rplW, Large ribosomal subunit protein uL23, Akkermansia muciniphila [B2UMT8]

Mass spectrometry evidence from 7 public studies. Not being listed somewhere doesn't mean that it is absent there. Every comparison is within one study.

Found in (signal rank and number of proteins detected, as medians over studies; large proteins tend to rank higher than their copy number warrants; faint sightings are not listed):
- cultured cells — #380 of 1400 (5 studies, 140 to 690)
- feces (Mus musculus with Bacteroides caecimuris with Akkermansia muciniphila) — #1200 of 3900 (1 study)

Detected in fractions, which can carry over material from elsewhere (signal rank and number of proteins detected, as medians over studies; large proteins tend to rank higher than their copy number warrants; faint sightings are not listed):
- cultured cells, extracellular vesicles — #120 of 1200 (1 study)

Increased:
- added Akkermansia muciniphila vs Bacteroides caecimuris alone, in control mice — feces of gnotobiotic mice colonized with Bacteroides caecimuris — quantified only in wild type, +Akkermansia (n=6)
- added Akkermansia muciniphila vs Bacteroides caecimuris alone, in Hsp60-deleted mice — feces of gnotobiotic mice colonized with Bacteroides caecimuris — quantified only in Hsp60 deletion, +Akkermansia (n=6)

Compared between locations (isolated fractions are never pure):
- extracellular vesicles vs EV-free supernatant — secreted fractions of Akkermansia muciniphila culture medium — 3.6x higher (n=3)